## Caenorhabditis elegans Small nuclear ribonucleoprotein Sm D3 (snr-1)

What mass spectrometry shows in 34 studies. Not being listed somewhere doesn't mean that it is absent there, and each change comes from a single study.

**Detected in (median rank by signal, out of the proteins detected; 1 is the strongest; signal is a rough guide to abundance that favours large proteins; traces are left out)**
- young adult  no. 680 of 4900 (3 studies, 570 to 3700)
- gonad  no. 510 of 2500 (1 study)
- whole animal  no. 750 of 4700 (4 studies, 640 to 1600)
- whole body  no. 770 of 4900 (10 studies, middle half 440 to 880)
- embryo  no. 480 of 1900 (1 study)
- whole organism  no. 750 of 3800 (7 studies, 280 to 1700)
- L4 larva  no. 950 of 3800 (2 studies, 910 to 1000)
- gravid adult  no. 920 of 3400 (1 study)
- adult worm  no. 810 of 2100 (1 study)
- larva  no. 1100 of 3300 (1 study)
- dauer larva  no. 1100 of 3100 (1 study)
- whole worm  no. 810 of 1400 (1 study)
- intestine  no. 1000 of 2100 (1 study)

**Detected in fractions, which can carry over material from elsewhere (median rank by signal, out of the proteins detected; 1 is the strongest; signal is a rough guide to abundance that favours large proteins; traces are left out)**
- L4 larva, mitochondria  no. 760 of 5900 (1 study)
- whole-animal lysate, soluble fraction  no. 680 of 4000 (1 study)
- whole animal, polysomes  no. 690 of 2900 (1 study)

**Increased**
- adult day 10 vs adult day 1, in single whole adult Caenorhabditis elegans worms: 1.7× (n=10)
- added Sip1 vs no added chaperone, in insoluble fraction of lysate from non-synchronized hsp-17 deletion Caenorhabditis elegans heated at 37 °C: 4.4× (n=4)
- daf-2(e1370) vs wild type, both at day 15 of adulthood, in whole adult C. elegans worms: 4.2× (n=4)

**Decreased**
- day 15 vs day 1 of adulthood, wild type, in whole adult C. elegans worms: 6.7× (n=4)

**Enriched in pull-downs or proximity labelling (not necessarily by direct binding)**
- unmodified C RNA bait vs beads only, in streptavidin bead pull-downs from gravid adult Caenorhabditis elegans lysate: 24× (n=3)
- GFP-SNA-1 anti-GFP pull-down vs control beads, in immunoprecipitates from embryonic extract of Caenorhabditis elegans expressing GFP-tagged SNA-1: quantified only in SNA-1 pull-down (n=3)
- SNA-2::GFP pull-down vs control beads, in anti-GFP pull-downs from embryo extracts of C. elegans expressing SNA-2::GFP: quantified only in SNA-2 GFP IP (n=4)
- SNA-2::GFP pull-down vs control beads, DMSO-treated embryos, in anti-GFP pull-downs from embryo extracts of C. elegans expressing SNA-2::GFP and auxin-degron-tagged SNA-3: quantified only in DMSO GFP IP (n=3)
- SNA-2::GFP pull-down vs control beads, 5-Ph-IAA-AM-treated embryos, in anti-GFP pull-downs from embryo extracts of C. elegans expressing SNA-2::GFP and auxin-degron-tagged SNA-3: quantified only in auxin GFP IP (n=3)
- SUT-1::GFP pull-down vs control beads, RNase-treated extract, in anti-GFP pull-downs from RNase-treated embryo extracts of C. elegans expressing SUT-1::GFP: quantified only in SUT-1 GFP IP (n=3)

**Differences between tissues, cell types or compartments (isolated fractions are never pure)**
- gonad vs intestine, single-worm tissue, in Caenorhabditis elegans: 3.3× higher (n=6)
- gonad vs intestine, tissue pooled from five worms, in Caenorhabditis elegans: 2.2× higher (n=4)
- gonad vs intestine, in Caenorhabditis elegans: 5× higher (n=3)